# Kri1 – Protein KRI1 homolog, Rattus norvegicus

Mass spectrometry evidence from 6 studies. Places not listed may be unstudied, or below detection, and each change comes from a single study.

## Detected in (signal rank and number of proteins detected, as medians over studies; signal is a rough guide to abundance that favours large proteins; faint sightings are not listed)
R28 cells: rank 1900 of 4200 (1 study)
spermatids: rank 2500 of 4200 (1 study)
heart primordium: rank 3300 of 7200 (1 study)
spermatocytes: rank 2600 of 4300 (1 study)
Sertoli cells: rank 2800 of 4400 (1 study)
primitive heart tube: rank 3700 of 7100 (1 study)
INS-1E cells: rank 5000 of 10000 (1 study)
bone marrow mesenchymal stromal cells: rank 4700 of 7300 (1 study)

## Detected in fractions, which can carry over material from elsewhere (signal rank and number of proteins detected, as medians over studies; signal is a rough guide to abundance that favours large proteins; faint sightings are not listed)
INS-1E cells, nucleus: rank 2000 of 9300 (1 study)

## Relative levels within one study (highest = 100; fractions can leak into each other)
fractions of INS-1E cells: nucleus 100, membranes 33, whole 20

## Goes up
membrane-enriched fraction of rat L6 myoblast cell line differentiated into myotubes; 1 day of differentiation vs undifferentiated myoblasts: 1.4-fold (n=3)
membrane-enriched fraction of rat L6 myoblast cell line differentiated into myotubes; 3 days of differentiation vs undifferentiated myoblasts: 1.5-fold (n=3)
membrane-enriched fraction of rat L6 myoblast cell line differentiated into myotubes; 7-day myotubes vs undifferentiated myoblasts: 1.7-fold (n=3)

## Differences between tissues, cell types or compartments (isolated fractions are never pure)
Rattus norvegicus INS-1E cells; nucleus vs total lysate: 4.8-fold higher (n=3)